**DNAJB4 DnaJ heat shock protein family (Hsp40) member B4 in Sus scrofa**

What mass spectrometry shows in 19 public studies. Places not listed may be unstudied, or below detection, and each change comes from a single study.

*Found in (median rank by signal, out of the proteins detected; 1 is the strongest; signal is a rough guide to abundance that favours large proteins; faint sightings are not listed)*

- longissimus dorsi muscle [#530 of 5100 (1 study)]
- artery [#460 of 2100 (1 study)]
- heart [#530 of 2400 (1 study)]
- skeletal muscle [#600 of 3000 (1 study)]
- skeletal muscle [#340 of 780 (1 study)]
- fermented sausage (Sus scrofa with Lactococcus lactis) [#620 of 1900 (1 study)]
- right atrium [#1000 of 5200 (1 study)]
- left ventricle [#1200 of 5000 (1 study)]
- right ventricle [#1300 of 5000 (1 study)]
- left atrium [#1300 of 5200 (1 study)]
- heart left ventricle [#1100 of 3500 (1 study)]
- cerebral cortex [#1400 of 4600 (1 study)]
- lung [#1400 of 2800 (2 studies, 160 to 2600)]
- anterior pituitary cells [#2100 of 6400 (1 study)]
- caudate nucleus [#2100 of 5100 (1 study)]
- endometrium [#2100 of 5100 (1 study)]
- pancreas [#2800 of 6900 (1 study)]
- lung lower lobe [#2100 of 3200 (1 study)]
- lung [#2900 of 6100 (1 study)]
- liver [#2900 of 5600 (1 study)]
- pancreatic ductal organoids [#3600 of 8300 (1 study)]
- pituitary gland [#3600 of 6400 (1 study)]